**TGGT1_292120, membrane occupation and recognition nexus protein MORN2 in Toxoplasma gondii**

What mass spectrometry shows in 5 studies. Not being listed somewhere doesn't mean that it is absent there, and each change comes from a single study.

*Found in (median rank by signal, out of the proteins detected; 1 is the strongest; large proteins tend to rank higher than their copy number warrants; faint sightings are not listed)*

  cultured cells	#770 of 2600 (1 study)
  tachyzoites	#1000 of 4400 (3 studies, 850 to 1200)

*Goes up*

  1% oxygen vs 21% oxygen, in parasites with wild-type TgPRO, in Toxoplasma gondii tachyzoites (RH dKU80 background) complemented with TgPRO, grown in human fibroblasts and isolated: 1.4x (n=3)
  1% oxygen vs 21% oxygen, in parasites with RNA-binding-deficient TgPRO mutant, in Toxoplasma gondii tachyzoites (RH dKU80 background) complemented with TgPRO, grown in human fibroblasts and isolated: 1.3x (n=3)